Bos taurus ND2 (NADH-ubiquinone oxidoreductase chain 2)

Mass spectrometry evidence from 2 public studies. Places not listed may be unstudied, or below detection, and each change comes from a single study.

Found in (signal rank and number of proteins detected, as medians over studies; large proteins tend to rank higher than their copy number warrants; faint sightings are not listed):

sperm; #520 of 1400 (1 study)
MDBK cells (Bos taurus with Caprine alphaherpesvirus 1); #1900 of 3100 (1 study)
MDBK cells; #2000 of 3100 (1 study)